**Loxl3 (Lysyl oxidase homolog), Rattus norvegicus [D3ZP82]**

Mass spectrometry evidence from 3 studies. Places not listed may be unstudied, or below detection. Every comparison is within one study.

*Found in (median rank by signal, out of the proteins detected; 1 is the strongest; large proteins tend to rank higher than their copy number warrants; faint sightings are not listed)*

* RCS cells [#490 of 3400 (1 study)]
* bone marrow mesenchymal stromal cells [#1100 of 7300 (1 study)]

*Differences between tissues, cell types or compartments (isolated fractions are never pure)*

* defect callus with scaffold vs contralateral bone, non-diabetic rats, 21 days — femoral bone tissue of rats — 1.5× lower (n=4)
* defect callus with scaffold vs contralateral bone, diabetic rats, 21 days — femoral bone tissue of rats — 1.3× lower (n=4)